## serotransferrin precursor (NP_001231582.1) in Sus scrofa

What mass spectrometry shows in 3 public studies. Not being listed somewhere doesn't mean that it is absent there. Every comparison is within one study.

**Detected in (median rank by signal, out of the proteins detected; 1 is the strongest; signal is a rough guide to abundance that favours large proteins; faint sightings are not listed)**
skeletal muscle | rank 31 of 1800 (2 studies)
skeletal muscle (thigh) | rank 33 of 1700 (1 study)
heart | rank 30 of 1300 (2 studies, 24 to 35)
skeletal muscle (upper arm) | rank 34 of 1600 (1 study)
mandibular alveolar bone | rank 26 of 400 (1 study)
triceps brachii muscle | rank 52 of 950 (1 study)
maxillary alveolar bone | rank 38 of 430 (1 study)
biceps femoris muscle | rank 63 of 910 (1 study)

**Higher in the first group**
DMD exon 52 deletion vs wild type, 4 months old — skeletal muscle of domestic pigs — 1.6× (n=4)
DMD exon 52 deletion vs wild type, older than 6 months — skeletal muscle of domestic pigs — 3.5× (n=2)